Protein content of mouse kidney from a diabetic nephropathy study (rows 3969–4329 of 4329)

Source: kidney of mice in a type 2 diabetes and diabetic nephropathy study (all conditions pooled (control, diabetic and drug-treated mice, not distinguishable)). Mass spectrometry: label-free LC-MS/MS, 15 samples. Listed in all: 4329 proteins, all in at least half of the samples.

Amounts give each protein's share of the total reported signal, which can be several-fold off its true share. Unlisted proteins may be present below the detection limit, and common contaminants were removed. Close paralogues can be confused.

Rank	Symbol	Protein	Share (ppm)	Detected in
3969	Pdf	Peptide deformylase, mitochondrial	3.5	12/15
3970	Pkn2/Pkn3	Serine/threonine-protein kinase N2	3.5	13/15
3971	Arhgap35	Rho GTPase-activating protein 35	3.5	14/15
3972	Rps6ka4	Ribosomal protein S6 kinase alpha-4	3.5	11/15
3973	Pex16	Peroxisomal membrane protein PEX16	3.5	15/15
3974	Luc7l	Putative RNA-binding protein Luc7-like 1	3.5	15/15
3975	Ap3s2	AP-3 complex subunit sigma-2	3.5	13/15
3976	Pde6d	Retinal rod rhodopsin-sensitive cGMP 3',5'-cyclic phosphodiesterase subunit delta	3.5	9/15
3977	Lin7a	Protein lin-7 homolog A	3.5	14/15
3978	Mndal	Myeloid cell nuclear differentiation antigen-like protein	3.5	13/15
3979	Thumpd3	tRNA (guanine(6)-N(2))-methyltransferase THUMP3	3.5	14/15
3980	Bloc1s3	Biogenesis of lysosome-related organelles complex 1 subunit 3	3.5	15/15
3981	Prp4k	Serine/threonine-protein kinase PRP4 homolog	3.5	14/15
3982	Mcrip1	Mapk-regulated corepressor-interacting protein 1	3.4	13/15
3983	Mrps26	Small ribosomal subunit protein mS26	3.4	14/15
3984	Upk2	Uroplakin-2	3.4	11/15
3985	Map1lc3b/Map1lc3a	Microtubule-associated protein 1 light chain 3 beta	3.4	15/15
3986	Rps6ka1	Ribosomal protein S6 kinase alpha-1	3.4	15/15
3987	Slc1a5	Neutral amino acid transporter B(0)	3.4	14/15
3988	Nherf4	Na(+)/H(+) exchange regulatory cofactor NHE-RF4	3.4	14/15
3989	Tspan31	Tetraspanin-31	3.4	15/15
3990	Inpp5a	Inositol polyphosphate-5-phosphatase A	3.4	15/15
3991	Isoc2b	Isochorismatase domain-containing protein 2B	3.4	15/15
3992	Kank3	KN motif and ankyrin repeat domain-containing protein 3	3.4	13/15
3993	Ghdc	GH3 domain-containing protein	3.4	12/15
3994	Praf2	PRA1 family protein 2	3.4	8/15
3995	Map1b	Microtubule-associated protein 1B	3.4	12/15
3996	Rusf1	RUS family member 1	3.4	14/15
3997	Ddx42	ATP-dependent RNA helicase DDX42	3.4	15/15
3998	Golim4	Golgi integral membrane protein 4	3.4	15/15
3999	Gon7	EKC/KEOPS complex subunit GON7	3.4	12/15
4000	Hck	Tyrosine-protein kinase HCK	3.4	14/15
4001	Sdf2l1	Stromal cell-derived factor 2-like protein 1	3.4	14/15
4002	Cadm1	Cell adhesion molecule 1	3.3	14/15
4003	Abr	Active breakpoint cluster region-related protein	3.3	15/15
4004	Zcchc8	Zinc finger CCHC domain-containing protein 8	3.3	15/15
4005	Pgs1	CDP-diacylglycerol--glycerol-3-phosphate 3-phosphatidyltransferase, mitochondrial	3.3	13/15
4006	Pank4	4'-phosphopantetheine phosphatase	3.3	14/15
4007	Chmp1b2/Chmp1b1	Charged multivesicular body protein 1B2	3.3	15/15
4008	Smarce1	SWI/SNF-related matrix-associated actin-dependent regulator of chromatin subfamily E member 1	3.3	10/15
4009	Adam9	Disintegrin and metalloproteinase domain-containing protein 9	3.3	14/15
4010	Prkra	Interferon-inducible double-stranded RNA-dependent protein kinase activator A	3.3	11/15
4011	Dpf2	Zinc finger protein ubi-d4	3.3	15/15
4012	Lrrk2	Leucine-rich repeat serine/threonine-protein kinase 2	3.3	12/15
4013	Naa25	N-alpha-acetyltransferase 25, NatB auxiliary subunit	3.3	15/15
4014	Cpsf2	Cleavage and polyadenylation specificity factor subunit 2	3.3	14/15
4015	Ltbp1	Latent-transforming growth factor beta-binding protein 1	3.3	14/15
4016	Amy2a5	Pancreatic alpha-amylase 2a5	3.3	14/15
4017	Akap1	A-kinase anchor protein 1, mitochondrial	3.2	15/15
4018	Ggh	Gamma-glutamyl hydrolase	3.2	9/15
4019	Rilpl1	RILP-like protein 1	3.2	15/15
4020	Lrrc40	Leucine-rich repeat-containing protein 40	3.2	14/15
4021	Fcsk	L-fucose kinase	3.2	11/15
4022	Erg28	Ergosterol biosynthetic protein 28 homolog	3.2	11/15
4023	Pik3r1	Phosphatidylinositol 3-kinase regulatory subunit alpha	3.2	15/15
4024	Erlin1	Erlin-1	3.2	10/15
4025	Ikbkg	NF-kappa-B essential modulator	3.2	15/15
4026	Sart1	U4/U6.U5 tri-snRNP-associated protein 1	3.1	15/15
4027	Ppp4r1	Serine/threonine-protein phosphatase 4 regulatory subunit 1	3.1	14/15
4028	Hnf1b	Hepatocyte nuclear factor 1-beta	3.1	15/15
4029	Kif3b	Kinesin-like protein KIF3B	3.1	14/15
4030	Inpp5f	Phosphatidylinositide phosphatase SAC2	3.1	11/15
4031	Evpl	Envoplakin	3.1	15/15
4032	Lig3	DNA ligase 3	3.1	15/15
4033	Galnt3	Polypeptide N-acetylgalactosaminyltransferase 3	3.1	9/15
4034	Snap47	Synaptosomal-associated protein 47	3.1	14/15
4035	Tfip11	Tuftelin-interacting protein 11	3.1	12/15
4036	Tram1	Translocating chain-associated membrane protein 1	3.1	15/15
4037	Map2k3	Dual specificity mitogen-activated protein kinase kinase 3	3.1	14/15
4038	Tubg1/Tubg2	Tubulin gamma-1 chain	3.1	14/15
4039	Pcna	Proliferating cell nuclear antigen	3.1	12/15
4040	Ctcf	Transcriptional repressor CTCF	3.1	10/15
4041	Eml1	Echinoderm microtubule-associated protein-like 1	3.1	14/15
4042	Ighv4-1	Immunoglobulin heavy variable 4-1	3.1	15/15
4043	Ighv10-3	Immunoglobulin heavy variable V10-3	3	12/15
4044	Mtrf1l	Peptide chain release factor 1-like, mitochondrial	3	14/15
4045	Mtm1	Myotubularin	3	10/15
4046	Shoc2	Leucine-rich repeat protein SHOC-2	3	15/15
4047	Specc1l	Cytospin-A	3	13/15
4048	Ptpn9	Tyrosine-protein phosphatase non-receptor type 9	3	14/15
4049	Olfml3	Olfactomedin-like protein 3	3	12/15
4050	Clasp1	CLIP-associating protein 1	3	14/15
4051	Relch	RAB11-binding protein RELCH	3	12/15
4052	Stat6	Signal transducer and transcription activator 6	3	12/15
4053	Trappc9	Trafficking protein particle complex subunit 9	3	12/15
4054	Atxn2l	Ataxin-2-like protein	2.9	10/15
4055	Inppl1	Phosphatidylinositol 3,4,5-trisphosphate 5-phosphatase 2	2.9	13/15
4056	Pex6	Peroxisomal ATPase PEX6	2.9	15/15
4057	Pqbp1	Polyglutamine-binding protein 1	2.9	12/15
4058	Vipas39	Spermatogenesis-defective protein 39 homolog	2.9	15/15
4059	Dab2ip	Disabled homolog 2-interacting protein	2.9	14/15
4060	Mthfd1l	Monofunctional C1-tetrahydrofolate synthase, mitochondrial	2.9	15/15
4061	Trappc4	Trafficking protein particle complex subunit 4	2.9	11/15
4062	Ephb4	Ephrin type-B receptor 4	2.9	13/15
4063	Sun1	SUN domain-containing protein 1	2.9	15/15
4064	Synj1	Synaptojanin-1	2.9	15/15
4065	Zbp1	Z-DNA-binding protein 1	2.9	12/15
4066	Cbfb	Core-binding factor subunit beta	2.9	14/15
4067	H2-L	H-2 class I histocompatibility antigen, L-D alpha chain	2.8	11/15
4068	Plekha5	Pleckstrin homology domain containing, family A member 5	2.8	14/15
4069	Gpaa1	GPI-anchor transamidase component GPAA1	2.8	14/15
4070	Gba1	Lysosomal acid glucosylceramidase	2.8	10/15
4071	Gas6	Growth arrest-specific protein 6	2.8	14/15
4072	Tspan33	Tetraspanin-33	2.8	13/15
4073	Arfip2	Arfaptin-2	2.8	11/15
4074	Pigk	GPI-anchor transamidase	2.8	13/15
4075	Ascc3	Activating signal cointegrator 1 complex subunit 3	2.8	15/15
4076	Clec2d	C-type lectin domain family 2 member D	2.8	13/15
4077	Fn3k	Fructosamine-3-kinase	2.8	11/15
4078	Gne	Bifunctional UDP-N-acetylglucosamine 2-epimerase/N-acetylmannosamine kinase	2.8	14/15
4079	Abitram	Protein Abitram	2.8	8/15
4080	Idnk	Probable gluconokinase	2.7	15/15
4081	Ppp1r12c	Protein phosphatase 1 regulatory subunit 12C	2.7	15/15
4082	Cmc2	COX assembly mitochondrial protein 2 homolog	2.7	8/15
4083	Pik3c3	Phosphatidylinositol 3-kinase catalytic subunit type 3	2.7	15/15
4084	Pik3r4	Phosphoinositide 3-kinase regulatory subunit 4	2.7	15/15
4085	Pde2a	cGMP-dependent 3',5'-cyclic phosphodiesterase	2.7	14/15
4086	Yap1	Transcriptional coactivator YAP1	2.7	14/15
4087	Cdk11b	Cyclin-dependent kinase 11B	2.7	14/15
4088	Phyhipl	Phytanoyl-CoA hydroxylase-interacting protein-like	2.7	14/15
4089	Mocs1	Molybdenum cofactor biosynthesis protein 1	2.7	12/15
4090	Crlf3	Cytokine receptor-like factor 3	2.7	10/15
4091	Armc8	Armadillo repeat-containing protein 8	2.7	15/15
4092	Clip2	CAP-Gly domain-containing linker protein 2	2.7	10/15
4093	Tor3a	Torsin-3A	2.7	14/15
4094	Wdr81	WD repeat-containing protein 81	2.7	14/15
4095	Mrps24	Small ribosomal subunit protein uS3m	2.7	10/15
4096	Tox4/Tox3	TOX high mobility group box family member 4	2.7	12/15
4097	Bin2	Bridging integrator 2	2.7	14/15
4098	Tax1bp1	Tax1-binding protein 1 homolog	2.7	15/15
4099	Sh2b1	SH2B adapter protein 1	2.7	11/15
4100	Dnaja4	DnaJ homolog subfamily A member 4	2.7	8/15
4101	Mrpl43	Large ribosomal subunit protein mL43	2.7	10/15
4102	Tbc1d22a	TBC1 domain family member 22A	2.7	15/15
4103	Gucy1a2	Guanylate cyclase soluble subunit alpha-2	2.7	10/15
4104	Acp5	Tartrate-resistant acid phosphatase type 5	2.6	11/15
4105	Sar1a	Small COPII coat GTPase SAR1A	2.6	13/15
4106	Trappc10	Trafficking protein particle complex subunit 10	2.6	14/15
4107	Abca3	Phospholipid-transporting ATPase ABCA3	2.6	14/15
4108	Nop16	Nucleolar protein 16	2.6	15/15
4109	Dock9	Dedicator of cytokinesis protein 9	2.6	12/15
4110	Dcakd	Dephospho-CoA kinase domain-containing protein	2.6	11/15
4111	Alox5ap	Arachidonate 5-lipoxygenase-activating protein	2.6	12/15
4112	Ube2r2	Ubiquitin-conjugating enzyme E2 R2	2.6	13/15
4113	Ptpro	Receptor-type tyrosine-protein phosphatase O	2.6	15/15
4114	Thoc5	THO complex subunit 5 homolog	2.6	12/15
4115	Csnk1d/Csnk1e	Casein kinase I isoform delta	2.6	13/15
4116	Tmppe	Transmembrane protein with metallophosphoesterase domain	2.6	15/15
4117	Vps37c	Vacuolar protein sorting-associated protein 37C	2.6	11/15
4118	Wdfy3	WD repeat and FYVE domain-containing protein 3	2.6	15/15
4119	Tacc1	Transforming acidic coiled-coil-containing protein 1	2.6	13/15
4120	Exosc1	Exosome complex component CSL4	2.6	15/15
4121	Fam114a1	Protein Noxp20	2.6	12/15
4122	Aftph	Aftiphilin	2.5	12/15
4123	Thsd4	Thrombospondin type-1 domain-containing protein 4	2.5	11/15
4124	Ccdc6	Coiled-coil domain-containing protein 6	2.5	15/15
4125	Sntb1	Beta-1-syntrophin	2.5	12/15
4126	Gigyf2	GRB10-interacting GYF protein 2	2.5	14/15
4127	Hk2	Hexokinase-2	2.5	13/15
4128	Wnk1	Serine/threonine-protein kinase WNK1	2.5	12/15
4129	Flnc	Filamin-C	2.5	12/15
4130	Slc16a7	Monocarboxylate transporter 2	2.5	13/15
4131	Csf1r	Macrophage colony-stimulating factor 1 receptor	2.4	14/15
4132	Asap2	Arf-GAP with SH3 domain, ANK repeat and PH domain-containing protein 2	2.4	14/15
4133	Spint1	Kunitz-type protease inhibitor 1	2.4	15/15
4134	Mlst8	Target of rapamycin complex subunit LST8	2.4	12/15
4135	Smarca2	SWI/SNF-related matrix-associated actin-dependent regulator of chromatin subfamily A member 2	2.4	13/15
4136	Rp2	Protein XRP2	2.4	11/15
4137	Smpd1	Sphingomyelin phosphodiesterase	2.4	13/15
4138	Polr1c	DNA-directed RNA polymerases I and III subunit RPAC1	2.4	14/15
4139	Cog7	Conserved oligomeric Golgi complex subunit 7	2.4	9/15
4140	Nmnat1	Nicotinamide/nicotinic acid mononucleotide adenylyltransferase 1	2.4	15/15
4141	Cirbp	Cold-inducible RNA-binding protein	2.4	13/15
4142	Dus3l	tRNA-dihydrouridine(47) synthase [NAD(P)(+)]-like	2.4	11/15
4143	Cog3	Conserved oligomeric Golgi complex subunit 3	2.4	14/15
4144	Stx2	Syntaxin-2	2.4	14/15
4145	Sumf1	Formylglycine-generating enzyme	2.3	12/15
4146	Smad4	Mothers against decapentaplegic homolog 4	2.3	15/15
4147	5730455P16Rik	Protein Njmu-R1	2.3	11/15
4148	Pkd2	Polycystin-2	2.3	15/15
4149	Zc3h18	Zinc finger CCCH domain-containing protein 18	2.3	14/15
4150	Gmfg	Glia maturation factor gamma	2.3	8/15
4151	Mical1	[F-actin]-monooxygenase MICAL1	2.3	13/15
4152	Exog	Nuclease EXOG, mitochondrial	2.3	10/15
4153	Specc1	Cytospin-B	2.3	13/15
4154	Rasip1	Ras-interacting protein 1	2.3	12/15
4155	Cc2d1b	Coiled-coil and C2 domain-containing protein 1B	2.3	15/15
4156	Fryl	Fryl protein	2.3	10/15
4157	Tanc1	Protein TANC1	2.3	15/15
4158	Rapgef3	Rap guanine nucleotide exchange factor 3	2.3	15/15
4159	Nectin1	Nectin-1	2.3	14/15
4160	Rpl7l1	Large ribosomal subunit protein uL30-like 1	2.2	12/15
4161	Ilkap	Integrin-linked kinase-associated serine/threonine phosphatase 2C	2.2	12/15
4162	Vrk1	Serine/threonine-protein kinase VRK1	2.2	13/15
4163	Ccdc124	Coiled-coil domain-containing protein 124	2.2	12/15
4164	Rab12	Ras-related protein Rab-12	2.2	13/15
4165	Bak1	Bcl-2 homologous antagonist/killer	2.2	15/15
4166	Dmac2l	ATP synthase subunit s, mitochondrial	2.2	9/15
4167	Kdelr2/Kdelr1	ER lumen protein-retaining receptor 2	2.2	10/15
4168	Fbn2	Fibrillin-2	2.2	9/15
4169	Rbm12	RNA-binding protein 12	2.2	12/15
4170	Camk2g/Camk2b	Calcium/calmodulin-dependent protein kinase type II subunit gamma	2.2	15/15
4171	Ces1b	Carboxylic ester hydrolase	2.2	14/15
4172	Elac2	Zinc phosphodiesterase ELAC protein 2	2.1	10/15
4173	Lpl	Lipoprotein lipase	2.1	11/15
4174	Mfsd1	Lysosomal dipeptide transporter MFSD1	2.1	13/15
4175	Ppp2r1b	Serine/threonine-protein phosphatase 2A 65 kDa regulatory subunit A beta isoform	2.1	15/15
4176	Plrg1	Pleiotropic regulator 1	2.1	13/15
4177	Pcif1	mRNA (2'-O-methyladenosine-N(6)-)-methyltransferase	2.1	10/15
4178	Nt5c3b	7-methylguanosine phosphate-specific 5'-nucleotidase	2.1	10/15
4179	Safb2	Scaffold attachment factor B2	2.1	12/15
4180	Fmnl3	Formin-like protein 3	2.1	11/15
4181	Loxl2	Lysyl oxidase homolog 2	2.1	12/15
4182	Espn	Espin	2.1	14/15
4183	Cyp2a5	Cytochrome P450 2A5	2.1	11/15
4184	Gripap1	GRIP1-associated protein 1	2.1	14/15
4185	Plin2	Perilipin-2	2.1	13/15
4186	Lrrc57	Leucine-rich repeat-containing protein 57	2	13/15
4187	Cpsf3	Cleavage and polyadenylation specificity factor subunit 3	2	15/15
4188	Ppp2r5d	Serine/threonine-protein phosphatase 2A 56 kDa regulatory subunit	2	10/15
4189	Ints5	Integrator complex subunit 5	2	13/15
4190	Slc22a4	Solute carrier family 22 member 4	2	15/15
4191	Insr	Insulin receptor	2	13/15
4192	Parp14	Protein mono-ADP-ribosyltransferase PARP14	2	13/15
4193	Plod2	Procollagen-lysine,2-oxoglutarate 5-dioxygenase 2	2	15/15
4194	Tbc1d9b	TBC1 domain family member 9B	2	8/15
4195	Atp2c1	Calcium-transporting ATPase type 2C member 1	1.9	9/15
4196	Calcrl	Calcitonin gene-related peptide type 1 receptor	1.9	10/15
4197	Epb42	Protein 4.2	1.9	10/15
4198	Sftpb	Pulmonary surfactant-associated protein B	1.9	8/15
4199	Ociad2	OCIA domain-containing protein 2	1.9	14/15
4200	Wdr45b	WD repeat domain phosphoinositide-interacting protein 3	1.9	9/15
4201	Ctnnal1	Alpha-catulin	1.9	15/15
4202	Adgrf5	Adhesion G protein-coupled receptor F5	1.9	13/15
4203	Rcor1/Rcor3	REST corepressor 1	1.9	14/15
4204	Nectin3	Nectin-3	1.9	13/15
4205	Psmg2	Proteasome assembly chaperone 2	1.9	8/15
4206	Steap4	Metalloreductase STEAP4	1.9	10/15
4207	Osbpl2	Oxysterol-binding protein-related protein 2	1.8	9/15
4208	Atp8a1	Phospholipid-transporting ATPase IA	1.8	12/15
4209	Exosc5	Exosome complex component RRP46	1.8	11/15
4210	Rab43	Ras-related protein Rab-43	1.8	11/15
4211	Rrm1	Ribonucleoside-diphosphate reductase large subunit	1.8	15/15
4212	Fkbp10	Peptidyl-prolyl cis-trans isomerase FKBP10	1.8	11/15
4213	Chm	Rab proteins geranylgeranyltransferase component A 1	1.8	8/15
4214	Ddx18	ATP-dependent RNA helicase DDX18	1.8	15/15
4215	Strn4	Striatin-4	1.8	10/15
4216	Lamc2	Laminin subunit gamma-2	1.8	12/15
4217	Tfb1m	Dimethyladenosine transferase 1, mitochondrial	1.8	14/15
4218	Gsdmd	Gasdermin-D	1.8	13/15
4219	Rabgap1l	Rab GTPase-activating protein 1-like	1.8	10/15
4220	Tbc1d15	TBC1 domain family member 15	1.7	12/15
4221	Mpeg1	Macrophage-expressed gene 1 protein	1.7	8/15
4222	Trabd	TraB domain-containing protein	1.7	8/15
4223	Tmem245	Transmembrane protein 245	1.7	13/15
4224	Upk1a	Uroplakin-1a	1.7	8/15
4225	Brd4	Bromodomain-containing protein 4	1.7	9/15
4226	Grb7	Growth factor receptor-bound protein 7	1.7	14/15
4227	Mrps33	Small ribosomal subunit protein mS33	1.7	10/15
4228	Os9	Protein OS-9	1.7	15/15
4229	Mcm6	DNA replication licensing factor MCM6	1.7	11/15
4230	Ndel1/Nde1	Nuclear distribution protein nudE-like 1	1.7	9/15
4231	Cdk18	Cyclin-dependent kinase 18	1.7	12/15
4232	Pigb	GPI alpha-1,2-mannosyltransferase 3	1.7	8/15
4233	Stk38	Serine/threonine-protein kinase 38	1.7	9/15
4234	Cpd	Carboxypeptidase D	1.7	13/15
4235	Pde4c	3',5'-cyclic-AMP phosphodiesterase 4C	1.7	11/15
4236	Angptl3	Angiopoietin-related protein 3	1.7	10/15
4237	Tmem176a	Transmembrane protein 176A	1.7	15/15
4238	Atg7	Ubiquitin-like modifier-activating enzyme ATG7	1.6	9/15
4239	Kcp	Kielin/chordin-like protein	1.6	14/15
4240	Phf11	PHD finger protein 11	1.6	13/15
4241	Nup188	Nucleoporin NUP188	1.6	14/15
4242	Aph1a	Gamma-secretase subunit APH-1A	1.6	10/15
4243	Hpn	Serine protease hepsin	1.6	11/15
4244	Ston1	Stonin-1	1.6	13/15
4245	Agap1	Arf-GAP with GTPase, ANK repeat and PH domain-containing protein 1	1.6	14/15
4246	Trappc2l	Trafficking protein particle complex subunit 2-like protein	1.6	9/15
4247	Aqr	RNA helicase aquarius	1.6	14/15
4248	Ppp4r2	Serine/threonine-protein phosphatase 4 regulatory subunit 2	1.6	12/15
4249	Setd7	Histone-lysine N-methyltransferase SETD7	1.5	10/15
4250	Plod1	Procollagen-lysine,2-oxoglutarate 5-dioxygenase 1	1.5	12/15
4251	TCAIM	T-cell activation inhibitor, mitochondrial	1.5	14/15
4252	Gga2	ADP-ribosylation factor-binding protein GGA2	1.5	13/15
4253	Gm11992	Uncharacterized protein C7orf57 homolog	1.5	10/15
4254	Dennd4c	DENN domain-containing protein 4C	1.5	10/15
4255	Hax1	HCLS1-associated protein X-1	1.5	9/15
4256	Ccm2	Cerebral cavernous malformations protein 2 homolog	1.5	14/15
4257	Tbc1d5	TBC1 domain family member 5	1.5	15/15
4258	Cndp1	Beta-Ala-His dipeptidase	1.4	10/15
4259	Trip11	Thyroid hormone receptor interactor 11	1.4	15/15
4260	Vars2	Valine--tRNA ligase, mitochondrial	1.4	11/15
4261	Clic3	Chloride intracellular channel protein 3	1.4	8/15
4262	Arhgap25	Rho GTPase-activating protein 25	1.4	11/15
4263	Epdr1	Mammalian ependymin-related protein 1	1.4	12/15
4264	Hectd1	E3 ubiquitin-protein ligase HECTD1	1.4	10/15
4265	Evl	Ena/VASP-like protein	1.4	12/15
4266	Sh2d4a	SH2 domain-containing protein 4A	1.4	10/15
4267	Prpf3	U4/U6 small nuclear ribonucleoprotein Prp3	1.4	9/15
4268	Tmem70	Transmembrane protein 70, mitochondrial	1.4	13/15
4269	Oma1	Metalloendopeptidase OMA1, mitochondrial	1.3	10/15
4270	Stam2	Signal transducing adapter molecule 2	1.3	9/15
4271	Polr2d	DNA-directed RNA polymerase II subunit RPB4	1.3	8/15
4272	Naa35	N-alpha-acetyltransferase 35, NatC auxiliary subunit	1.3	12/15
4273	Lrrc8c	Volume-regulated anion channel subunit LRRC8C	1.3	11/15
4274	Osbpl6	Oxysterol-binding protein-related protein 6	1.3	14/15
4275	Ikbip	Inhibitor of nuclear factor kappa-B kinase-interacting protein	1.3	13/15
4276	Deptor	DEP domain-containing mTOR-interacting protein	1.3	8/15
4277	Zc3hc1	Zinc finger C3HC-type protein 1	1.3	13/15
4278	Gm4952	Glycine N-acyltransferase-like protein	1.2	14/15
4279	Abcb6/Abcb4	ATP-binding cassette sub-family B member 6	1.2	11/15
4280	Heatr5a	HEAT repeat-containing protein 5A	1.2	15/15
4281	Cpa3	Mast cell carboxypeptidase A	1.2	13/15
4282	Slc25a23	Mitochondrial adenyl nucleotide antiporter SLC25A23	1.2	10/15
4283	Rabac1	Prenylated Rab acceptor protein 1	1.2	8/15
4284	Vav1	Proto-oncogene vav	1.2	12/15
4285	Tprg1l	Tumor protein p63-regulated gene 1-like protein	1.2	10/15
4286	Rasa3	Ras GTPase-activating protein 3	1.2	13/15
4287	Pip5k1c	Phosphatidylinositol 4-phosphate 5-kinase type-1 gamma	1.1	9/15
4288	Ptpn13	Tyrosine-protein phosphatase non-receptor type 13	1.1	9/15
4289	Kif2a	Kinesin-like protein KIF2A	1.1	10/15
4290	Ighv5-16	Immunoglobulin heavy variable 5-16	1.1	8/15
4291	F13b	Coagulation factor XIII B chain	1.1	12/15
4292	Apbb1ip	Amyloid beta A4 precursor protein-binding family B member 1-interacting protein	1	10/15
4293	Esrra/Esrrb	Steroid hormone receptor ERR1	1	13/15
4294	Nefl	Neurofilament light polypeptide	0.99	9/15
4295	Sgcd	Delta-sarcoglycan	0.99	9/15
4296	Tmem135	Transmembrane protein 135	0.99	15/15
4297	Tmem120b	Transmembrane protein 120B	0.96	11/15
4298	Tbc1d8b	TBC1 domain family member 8B	0.96	12/15
4299	Lrrc41	Leucine-rich repeat-containing protein 41	0.93	14/15
4300	Pnpla2	Patatin-like phospholipase domain-containing protein 2	0.93	9/15
4301	Igkv6-13	Immunoglobulin kappa variable 6-13	0.93	9/15
4302	Esrp1	Epithelial splicing regulatory protein 1	0.89	10/15
4303	Mpz	Myelin protein P0	0.89	9/15
4304	Col6a6	Collagen alpha-6(VI) chain	0.88	12/15
4305	Bcar1	Breast cancer anti-estrogen resistance protein 1	0.87	9/15
4306	Itga8	Integrin alpha-8	0.85	10/15
4307	Ptdss1	Phosphatidylserine synthase 1	0.83	8/15
4308	Slc44a4	Choline transporter-like protein 4	0.83	11/15
4309	Rbbp6	E3 ubiquitin-protein ligase RBBP6	0.81	11/15
4310	Lpxn	Leupaxin	0.8	12/15
4311	RO60	RNA-binding protein Ro60	0.8	14/15
4312	Vangl1	Vang-like protein 1	0.79	13/15
4313	Dtnbp1	Dysbindin	0.79	11/15
4314	Top3b	DNA topoisomerase 3-beta-1	0.76	11/15
4315	Nadsyn1	Glutamine-dependent NAD(+) synthetase	0.73	10/15
4316	Myo15b	Myosin XVB	0.7	12/15
4317	Dusp23	Dual specificity protein phosphatase 23	0.7	9/15
4318	Lmbrd2	G-protein coupled receptor-associated protein LMBRD2	0.68	8/15
4319	Adnp	Activity-dependent neuroprotector homeobox protein	0.65	10/15
4320	Fibp	Acidic fibroblast growth factor intracellular-binding protein	0.63	8/15
4321	Tsc1	Hamartin	0.62	9/15
4322	Clec11a	C-type lectin domain family 11 member A	0.61	9/15
4323	Aoc1l3	Amine oxidase	0.5	10/15
4324	Ube2f/Ube2fb	NEDD8-conjugating enzyme UBE2F	0.47	9/15
4325	Ighd	Ig delta chain C region secreted form	0.47	12/15
4326	Podn	Podocan	0.45	8/15
4327	Mb	Myoglobin	0.44	9/15
4328	Cdh2	Cadherin-2	0.38	8/15
4329	Cln3	Battenin	0.32	11/15